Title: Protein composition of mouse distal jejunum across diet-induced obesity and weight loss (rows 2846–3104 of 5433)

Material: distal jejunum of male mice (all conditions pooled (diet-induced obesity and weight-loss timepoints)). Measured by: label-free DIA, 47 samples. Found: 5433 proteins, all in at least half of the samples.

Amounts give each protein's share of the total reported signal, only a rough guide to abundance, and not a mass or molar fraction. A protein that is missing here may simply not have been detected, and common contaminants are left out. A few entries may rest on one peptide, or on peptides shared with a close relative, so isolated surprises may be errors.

Mrpl2 – Large ribosomal subunit protein uL2m [17 ppm, detected in 37 of 47]
Clcn3 – H(+)/Cl(-) exchange transporter 3 [17 ppm, detected in 45 of 47]
Cdh2 – Cadherin-2 [17 ppm]
Hnrnpll – Heterogeneous nuclear ribonucleoprotein L-like [17 ppm, detected in 39 of 47]
Bag2 – BAG family molecular chaperone regulator 2 [17 ppm, detected in 40 of 47]
Fkbp15 – FK506-binding protein 15 [17 ppm]
Slc25a22 – Mitochondrial glutamate carrier 1 [17 ppm, detected in 42 of 47]
Stard4 – StAR-related lipid transfer protein 4 [17 ppm]
Kank2 – KN motif and ankyrin repeat domain-containing protein 2 [17 ppm, detected in 38 of 47]
Ap1s2 – AP-1 complex subunit sigma-2 [17 ppm, detected in 34 of 47]
Galnt10 – Polypeptide N-acetylgalactosaminyltransferase 10 [17 ppm]
Nrp2 – Neuropilin-2 [17 ppm]
Gpr89 – Golgi pH regulator [17 ppm, detected in 46 of 47]
Ift25 – Intraflagellar transport protein 25 homolog [17 ppm]
Ppp2r5c – Serine/threonine-protein phosphatase 2A 56 kDa regulatory subunit gamma isoform [17 ppm, detected in 46 of 47]
Clec2d – C-type lectin domain family 2 member D [17 ppm]
Stx8 – Syntaxin-8 [17 ppm]
Csnk1a1 – Casein kinase I isoform alpha [17 ppm]
Elp1 – Elongator complex protein 1 [17 ppm, detected in 43 of 47]
Pank3 – Pantothenate kinase 3 [17 ppm, detected in 42 of 47]
B3galt6 – Beta-1,3-galactosyltransferase 6 [17 ppm, detected in 45 of 47]
Lrp5 – Low-density lipoprotein receptor-related protein 5 [17 ppm]
Trappc13 – Trafficking protein particle complex subunit 13 [17 ppm]
Rsu1 – Ras suppressor protein 1 [17 ppm]
Itch – E3 ubiquitin-protein ligase Itchy [17 ppm]
Smc1a – Structural maintenance of chromosomes protein 1A [17 ppm, detected in 41 of 47]
Tmem147 – BOS complex subunit TMEM147 [17 ppm, detected in 39 of 47]
L2hgdh – L-2-hydroxyglutarate dehydrogenase, mitochondrial [17 ppm]
Parva – Alpha-parvin [17 ppm]
Aldoc – Fructose-bisphosphate aldolase C [17 ppm]
Snx3 – Sorting nexin-3 [17 ppm, detected in 46 of 47]
Atp6v1e1 – V-type proton ATPase subunit E 1 [17 ppm, detected in 45 of 47]
B4galnt1 – Beta-1,4 N-acetylgalactosaminyltransferase 1 [17 ppm, detected in 45 of 47]
Smarca2 – SWI/SNF-related matrix-associated actin-dependent regulator of chromatin subfamily A member 2 [17 ppm, detected in 45 of 47]
Mcm5 – DNA replication licensing factor MCM5 [17 ppm, detected in 43 of 47]
Slc35g1 – Solute carrier family 35 member G1 [17 ppm, detected in 46 of 47]
Raf1 – RAF proto-oncogene serine/threonine-protein kinase [17 ppm]
Slc4a4 – Electrogenic sodium bicarbonate cotransporter 1 [17 ppm, detected in 46 of 47]
Kpna3 – Importin subunit alpha-4 [17 ppm, detected in 46 of 47]
Mars1 – Methionine--tRNA ligase, cytoplasmic [17 ppm, detected in 40 of 47]
Dtd2 – D-aminoacyl-tRNA deacylase 2 [17 ppm, detected in 46 of 47]
Cd302 – CD302 antigen [17 ppm, detected in 33 of 47]
Serpinb8 – Serpin B8 [17 ppm, detected in 46 of 47]
Ca14 – Carbonic anhydrase 14 [17 ppm, detected in 44 of 47]
Msh2 – DNA mismatch repair protein Msh2 [17 ppm, detected in 42 of 47]
Tdp2 – Tyrosyl-DNA phosphodiesterase 2 [17 ppm, detected in 43 of 47]
Ptma – Prothymosin alpha [17 ppm, detected in 39 of 47]
Paqr4 – Progestin and adipoQ receptor family member 4 [17 ppm, detected in 46 of 47]
Uba5 – Ubiquitin-like modifier-activating enzyme 5 [17 ppm, detected in 40 of 47]
Lmtk2 – Serine/threonine-protein kinase LMTK2 [17 ppm, detected in 42 of 47]
Scgb2b2 – Secretoglobin family 2B member 2 [17 ppm, detected in 33 of 47]
Clec10a – C-type lectin domain family 10 member A [17 ppm, detected in 44 of 47]
Rad21 – Double-strand-break repair protein rad21 homolog [17 ppm, detected in 46 of 47]
Ahctf1 – Protein ELYS [17 ppm, detected in 40 of 47]
Drg2 – Developmentally-regulated GTP-binding protein 2 [17 ppm, detected in 45 of 47]
Dcaf1 – DDB1- and CUL4-associated factor 1 [17 ppm]
C1galt1 – Glycoprotein-N-acetylgalactosamine 3-beta-galactosyltransferase 1 [17 ppm, detected in 40 of 47]
Ptp4a1 – Protein tyrosine phosphatase type IVA 1 [17 ppm, detected in 44 of 47]
Coro7 – Coronin-7 [17 ppm, detected in 42 of 47]
Scarb1 – Scavenger receptor class B member 1 [17 ppm, detected in 44 of 47]
Abhd13 – Protein ABHD13 [17 ppm]
Sel1l – Protein sel-1 homolog 1 [17 ppm, detected in 44 of 47]
Rab17 – Ras-related protein Rab-17 [17 ppm]
Tmem9b – Transmembrane protein 9B [17 ppm, detected in 40 of 47]
Slc16a3 – Monocarboxylate transporter 4 [17 ppm, detected in 45 of 47]
Shpk – Sedoheptulokinase [17 ppm, detected in 42 of 47]
Ggt6 – Glutathione hydrolase 6 [17 ppm, detected in 44 of 47]
Retreg3 – Reticulophagy regulator 3 [17 ppm, detected in 30 of 47]
Fkbp5 – Peptidyl-prolyl cis-trans isomerase FKBP5 [17 ppm, detected in 44 of 47]
Gstz1 – Maleylacetoacetate isomerase [17 ppm, detected in 46 of 47]
Ciao1 – Probable cytosolic iron-sulfur protein assembly protein CIAO1 [17 ppm, detected in 43 of 47]
Agr3 – Anterior gradient protein 3 [17 ppm, detected in 39 of 47]
Flot1 – Flotillin-1 [17 ppm]
Cmc1 – COX assembly mitochondrial protein homolog [17 ppm, detected in 45 of 47]
Prkag1 – 5'-AMP-activated protein kinase subunit gamma-1 [17 ppm]
Pla2g12a – Group XIIA secretory phospholipase A2 [17 ppm, detected in 35 of 47]
Nup155 – Nuclear pore complex protein Nup155 [16 ppm, detected in 42 of 47]
Ube3a – Ubiquitin-protein ligase E3A [16 ppm, detected in 44 of 47]
Nol9 – Polynucleotide 5'-hydroxyl-kinase NOL9 [16 ppm, detected in 43 of 47]
Ptcd2 – Pentatricopeptide repeat-containing protein 2, mitochondrial [16 ppm, detected in 46 of 47]
Obp1b – Odorant-binding protein 1b [16 ppm, detected in 35 of 47]
Ppp2r2a – Serine/threonine-protein phosphatase 2A 55 kDa regulatory subunit B alpha isoform [16 ppm]
Dync1li2 – Cytoplasmic dynein 1 light intermediate chain 2 [16 ppm, detected in 40 of 47]
Bag1 – BAG family molecular chaperone regulator 1 [16 ppm, detected in 36 of 47]
Arhgap25 – Rho GTPase-activating protein 25 [16 ppm]
Mccc1 – Methylcrotonoyl-CoA carboxylase subunit alpha, mitochondrial [16 ppm, detected in 46 of 47]
Ahcyl1 – S-adenosylhomocysteine hydrolase-like protein 1 [16 ppm]
Ldah – Lipid droplet-associated hydrolase [16 ppm, detected in 43 of 47]
Rae1 – mRNA export factor [16 ppm, detected in 35 of 47]
Appl1 – DCC-interacting protein 13-alpha [16 ppm, detected in 44 of 47]
Rrp12 – RRP12-like protein [16 ppm, detected in 46 of 47]
Fzd5 – Frizzled-5 [16 ppm, detected in 39 of 47]
Kif4 – Chromosome-associated kinesin KIF4 [16 ppm, detected in 42 of 47]
Ptprj – Receptor-type tyrosine-protein phosphatase eta [16 ppm]
Mrps5 – Small ribosomal subunit protein uS5m [16 ppm, detected in 41 of 47]
Erbb2 – Receptor tyrosine-protein kinase erbB-2 [16 ppm]
Tmem135 – Transmembrane protein 135 [16 ppm, detected in 46 of 47]
Tmem19 – Transmembrane protein 19 [16 ppm, detected in 30 of 47]
Fam20b – Glycosaminoglycan xylosylkinase [16 ppm, detected in 45 of 47]
Pla2g7 – Platelet-activating factor acetylhydrolase [16 ppm]
Psme3 – Proteasome activator complex subunit 3 [16 ppm, detected in 45 of 47]
Vamp4 – Vesicle-associated membrane protein 4 [16 ppm, detected in 46 of 47]
Il18 – Interleukin-18 [16 ppm]
Apobec3 – DNA dC->dU-editing enzyme APOBEC-3 [16 ppm, detected in 43 of 47]
Pex3 – Peroxisomal biogenesis factor 3 [16 ppm, detected in 45 of 47]
Ifit1 – Antiviral innate immune response effector IFIT1 [16 ppm, detected in 45 of 47]
Tbl2 – Transducin beta-like protein 2 [16 ppm, detected in 33 of 47]
Stab1 – Stabilin-1 [16 ppm]
Gfap – Glial fibrillary acidic protein [16 ppm, detected in 43 of 47]
Stambp – STAM-binding protein [16 ppm]
Tbc1d2b – TBC1 domain family member 2B [16 ppm]
Eif3h – Eukaryotic translation initiation factor 3 subunit H [16 ppm]
Liph – Lipase member H [16 ppm, detected in 45 of 47]
Aph1a – Gamma-secretase subunit APH-1A [16 ppm, detected in 39 of 47]
Ptcd3 – Small ribosomal subunit protein mS39 [16 ppm, detected in 45 of 47]
Tdp1 – Tyrosyl-DNA phosphodiesterase 1 [16 ppm]
Ifih1 – Interferon-induced helicase C domain-containing protein 1 [16 ppm, detected in 41 of 47]
Lpp – Lipoma-preferred partner homolog [16 ppm, detected in 42 of 47]
Slc25a16 – Solute carrier family 25 member 16 [16 ppm, detected in 46 of 47]
Mlst8 – Target of rapamycin complex subunit LST8 [16 ppm]
Mcat – Malonyl-CoA-acyl carrier protein transacylase, mitochondrial [16 ppm]
Tbc1d15 – TBC1 domain family member 15 [16 ppm]
Wdr48 – WD repeat-containing protein 48 [16 ppm, detected in 45 of 47]
Pex11a – Peroxisomal membrane protein 11A [16 ppm, detected in 37 of 47]
Atp6v1g1 – V-type proton ATPase subunit G 1 [16 ppm, detected in 32 of 47]
Glmp – Glycosylated lysosomal membrane protein [16 ppm]
Rrp9 – U3 small nucleolar RNA-interacting protein 2 [16 ppm, detected in 46 of 47]
Dhdh – Trans-1,2-dihydrobenzene-1,2-diol dehydrogenase [16 ppm, detected in 40 of 47]
Agpat4 – 1-acyl-sn-glycerol-3-phosphate acyltransferase delta [16 ppm, detected in 45 of 47]
Prpf4 – U4/U6 small nuclear ribonucleoprotein Prp4 [16 ppm, detected in 36 of 47]
Gtpbp4 – GTP-binding protein 4 [16 ppm, detected in 45 of 47]
F13a1 – Coagulation factor XIII A chain [16 ppm, detected in 46 of 47]
Abcc10 – ATP-binding cassette sub-family C member 10 [16 ppm, detected in 38 of 47]
Oasl2 – 2'-5'-oligoadenylate synthase-like protein 2 [16 ppm, detected in 46 of 47]
Tmprss2 – Transmembrane protease serine 2 [16 ppm, detected in 46 of 47]
Yme1l1 – ATP-dependent zinc metalloprotease YME1L1 [16 ppm, detected in 27 of 47]
Eri3 – ERI1 exoribonuclease 3 [16 ppm, detected in 46 of 47]
Thtpa – Thiamine-triphosphatase [16 ppm, detected in 41 of 47]
C1s1 – Complement C1s-1 subcomponent [16 ppm]
Synm – Synemin [16 ppm, detected in 43 of 47]
Galnt6 – Polypeptide N-acetylgalactosaminyltransferase 6 [16 ppm, detected in 45 of 47]
Sympk – Symplekin [16 ppm]
Gak – Cyclin-G-associated kinase [16 ppm, detected in 37 of 47]
Stx7 – Syntaxin-7 [16 ppm]
Ubl5 – Ubiquitin-like protein 5 [16 ppm, detected in 26 of 47]
Trappc11 – Trafficking protein particle complex subunit 11 [16 ppm, detected in 44 of 47]
Mtmr9 – Myotubularin-related protein 9 [16 ppm, detected in 45 of 47]
Bpifa2 – BPI fold-containing family A member 2 [16 ppm, detected in 38 of 47]
Comtd1 – Catechol O-methyltransferase domain-containing protein 1 [16 ppm, detected in 43 of 47]
Parp9 – Protein mono-ADP-ribosyltransferase PARP9 [16 ppm]
Ano10 – Anoctamin-10 [16 ppm, detected in 40 of 47]
C8g – Complement component C8 gamma chain [16 ppm]
Galnt3 – Polypeptide N-acetylgalactosaminyltransferase 3 [16 ppm, detected in 43 of 47]
Ankrd13a – Ankyrin repeat domain-containing protein 13A [16 ppm]
Cyp2b19 – Cytochrome P450 2B19 [16 ppm, detected in 41 of 47]
Tjp2 – Tight junction protein 2 [16 ppm]
Nfkb1 – Nuclear factor NF-kappa-B p105 subunit [16 ppm, detected in 45 of 47]
Msh6 – DNA mismatch repair protein Msh6 [16 ppm]
Cfi – Complement factor I [15 ppm]
Las1l – Ribosomal biogenesis protein LAS1L [15 ppm]
Nudt6 – Nucleoside diphosphate-linked moiety X motif 6 [15 ppm, detected in 33 of 47]
Trim36 – E3 ubiquitin-protein ligase Trim36 [15 ppm]
Prkaca – cAMP-dependent protein kinase catalytic subunit alpha [15 ppm]
Acsf2 – Medium-chain acyl-CoA ligase ACSF2, mitochondrial [15 ppm, detected in 46 of 47]
Trim47 – E3 ubiquitin-protein ligase TRIM47 [15 ppm, detected in 41 of 47]
Cdk3 – Cyclin-dependent kinase 3 [15 ppm, detected in 35 of 47]
Pola1 – DNA polymerase alpha catalytic subunit [15 ppm, detected in 46 of 47]
Syngr3 – Synaptogyrin-3 [15 ppm, detected in 36 of 47]
Nras – GTPase NRas [15 ppm]
Grtp1 – Growth hormone-regulated TBC protein 1 [15 ppm]
Arfgap1 – ADP-ribosylation factor GTPase-activating protein 1 [15 ppm, detected in 46 of 47]
Gja1 – Gap junction alpha-1 protein [15 ppm]
Dctn1 – Dynactin subunit 1 [15 ppm, detected in 45 of 47]
Gne – Bifunctional UDP-N-acetylglucosamine 2-epimerase/N-acetylmannosamine kinase [15 ppm, detected in 43 of 47]
Myo1e – Unconventional myosin-Ie [15 ppm, detected in 45 of 47]
Rbms1 – RNA-binding motif, single-stranded-interacting protein 1 [15 ppm, detected in 43 of 47]
Nagpa – N-acetylglucosamine-1-phosphodiester alpha-N-acetylglucosaminidase [15 ppm]
Gpm6b – Neuronal membrane glycoprotein M6-b [15 ppm, detected in 35 of 47]
Trarg1 – Trafficking regulator of GLUT4 1 [15 ppm, detected in 43 of 47]
Itfg1 – T-cell immunomodulatory protein [15 ppm, detected in 45 of 47]
RtcA – RNA 3'-terminal phosphate cyclase [15 ppm, detected in 44 of 47]
Tbc1d9b – TBC1 domain family member 9B [15 ppm, detected in 40 of 47]
Nmi – N-myc-interactor [15 ppm, detected in 42 of 47]
Sh3yl1 – SH3 domain-containing YSC84-like protein 1 [15 ppm]
Arhgef7 – Rho guanine nucleotide exchange factor 7 [15 ppm, detected in 45 of 47]
Ubqln1 – Ubiquilin-1 [15 ppm]
Tap1 – Antigen peptide transporter 1 [15 ppm]
Cnot3 – CCR4-NOT transcription complex subunit 3 [15 ppm, detected in 37 of 47]
Abhd3 – Phospholipase ABHD3 [15 ppm, detected in 41 of 47]
Cadm1 – Cell adhesion molecule 1 [15 ppm, detected in 39 of 47]
Ggta1 – N-acetyllactosaminide alpha-1,3-galactosyltransferase [15 ppm, detected in 36 of 47]
Dnm1l – Dynamin-1-like protein [15 ppm, detected in 43 of 47]
Gvin1 – Interferon-induced very large GTPase 1 [15 ppm]
Klhl9 – Kelch-like protein 9 [15 ppm]
Ptprm – Receptor-type tyrosine-protein phosphatase mu [15 ppm]
Apoa4 – Apolipoprotein A-IV [15 ppm, detected in 40 of 47]
P03977 – Ig kappa chain V-III region 50S10.1 [15 ppm, detected in 24 of 47]
Ints3 – Integrator complex subunit 3 [15 ppm, detected in 44 of 47]
Tap2 – Antigen peptide transporter 2 [15 ppm]
B3glct – Beta-1,3-glucosyltransferase [15 ppm, detected in 41 of 47]
Cpsf6 – Cleavage and polyadenylation specificity factor subunit 6 [15 ppm, detected in 38 of 47]
Polr1c – DNA-directed RNA polymerases I and III subunit RPAC1 [15 ppm, detected in 40 of 47]
Gipc2 – PDZ domain-containing protein GIPC2 [15 ppm, detected in 46 of 47]
Golga4 – Golgin subfamily A member 4 [15 ppm, detected in 43 of 47]
Mup3 – Major urinary protein 3 [15 ppm, detected in 45 of 47]
Slc7a9 – b(0,+)-type amino acid transporter 1 [15 ppm, detected in 35 of 47]
Oxr1 – Oxidation resistance protein 1 [15 ppm]
Dnajb4 – DnaJ homolog subfamily B member 4 [15 ppm, detected in 40 of 47]
Osgep – tRNA N6-adenosine threonylcarbamoyltransferase [15 ppm, detected in 42 of 47]
Atox1 – Copper transport protein ATOX1 [15 ppm, detected in 43 of 47]
Xpnpep3 – Xaa-Pro aminopeptidase 3 [15 ppm, detected in 41 of 47]
Avil – Advillin [15 ppm]
Rce1 – CAAX prenyl protease 2 [15 ppm, detected in 40 of 47]
Mgll – Monoglyceride lipase [15 ppm, detected in 43 of 47]
Tvp23b – Golgi apparatus membrane protein TVP23 homolog B [15 ppm, detected in 43 of 47]
Clrn3 – Clarin-3 [15 ppm, detected in 41 of 47]
Cmah – Cytidine monophosphate-N-acetylneuraminic acid hydroxylase [15 ppm, detected in 45 of 47]
Paf1 – RNA polymerase II-associated factor 1 homolog [15 ppm, detected in 37 of 47]
Cers2 – Ceramide synthase 2 [15 ppm, detected in 43 of 47]
Sorcs2 – VPS10 domain-containing receptor SorCS2 [15 ppm]
Hccs – Holocytochrome c-type synthase [15 ppm, detected in 45 of 47]
Chmp2b – Charged multivesicular body protein 2b [15 ppm]
Tacc1 – Transforming acidic coiled-coil-containing protein 1 [15 ppm, detected in 30 of 47]
Sh3kbp1 – SH3 domain-containing kinase-binding protein 1 [15 ppm, detected in 41 of 47]
Myl6b – Myosin light chain 6B [15 ppm, detected in 31 of 47]
Scaf4 – SR-related and CTD-associated factor 4 [15 ppm]
Misp – Mitotic interactor and substrate of PLK1 [15 ppm]
Hmcn2 – Hemicentin-2 [15 ppm]
Dctn3 – Dynactin subunit 3 [15 ppm, detected in 30 of 47]
Sod3 – Extracellular superoxide dismutase [Cu-Zn] [15 ppm]
Bet1l – BET1-like protein [15 ppm, detected in 39 of 47]
Tecpr1 – Tectonin beta-propeller repeat-containing protein 1 [15 ppm]
Axl – Tyrosine-protein kinase receptor UFO [15 ppm, detected in 46 of 47]
Pipox – Peroxisomal sarcosine oxidase [15 ppm]
Taco1 – Translational activator of cytochrome c oxidase 1 [15 ppm, detected in 36 of 47]
Elovl1 – Very long chain fatty acid elongase 1 [15 ppm]
Osbp – Oxysterol-binding protein 1 [15 ppm]
Vps4b – Vacuolar protein sorting-associated protein 4B [15 ppm, detected in 46 of 47]
Gemin5 – Gem-associated protein 5 [15 ppm, detected in 42 of 47]
Cpn2 – Carboxypeptidase N subunit 2 [15 ppm, detected in 46 of 47]
Mrpl46 – Large ribosomal subunit protein mL46 [14 ppm, detected in 27 of 47]
Galnt5 – Polypeptide N-acetylgalactosaminyltransferase 5 [14 ppm]
Tbc1d8b – TBC1 domain family member 8B [14 ppm]
Pigt – GPI-anchor transamidase component PIGT [14 ppm]
Dph7 – Diphthine methyltransferase [14 ppm, detected in 46 of 47]
Dennd4c – DENN domain-containing protein 4C [14 ppm]
Hspa12a – Heat shock 70 kDa protein 12A [14 ppm, detected in 44 of 47]
Itga9 – Integrin alpha-9 [14 ppm, detected in 46 of 47]
Adamdec1 – ADAM DEC1 [14 ppm]
Parp14 – Protein mono-ADP-ribosyltransferase PARP14 [14 ppm, detected in 41 of 47]
Nudt19 – Acyl-coenzyme A diphosphatase NUDT19 [14 ppm, detected in 39 of 47]
Mark2 – Serine/threonine-protein kinase MARK2 [14 ppm, detected in 44 of 47]
Tmco1 – Calcium load-activated calcium channel [14 ppm, detected in 38 of 47]
Jup – Junction plakoglobin [14 ppm]
Ufc1 – Ubiquitin-fold modifier-conjugating enzyme 1 [14 ppm, detected in 42 of 47]
Ctdnep1 – CTD nuclear envelope phosphatase 1 [14 ppm, detected in 39 of 47]
Epdr1 – Mammalian ependymin-related protein 1 [14 ppm]
Rfk – Riboflavin kinase [14 ppm]
Prkar1a – cAMP-dependent protein kinase type I-alpha regulatory subunit [14 ppm, detected in 45 of 47]